Akkermansia muciniphila Type II secretion system protein E (Amuc_1586)

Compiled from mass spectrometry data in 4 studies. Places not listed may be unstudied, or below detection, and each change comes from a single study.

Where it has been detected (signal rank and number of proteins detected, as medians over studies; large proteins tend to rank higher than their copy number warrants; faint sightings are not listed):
cultured cells | no. 390 of 1100 (2 studies, 350 to 420)
feces (Mus musculus with Bacteroides caecimuris with Akkermansia muciniphila) | no. 2000 of 3900 (1 study)

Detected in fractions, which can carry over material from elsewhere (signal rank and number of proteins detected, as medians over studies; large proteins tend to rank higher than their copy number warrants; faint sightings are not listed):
cultured cells, extracellular vesicles | no. 240 of 1200 (1 study)

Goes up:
feces of gnotobiotic mice colonized with Bacteroides caecimuris | added Akkermansia muciniphila vs Bacteroides caecimuris alone, in control mice | quantified only in wild type, +Akkermansia (n=6)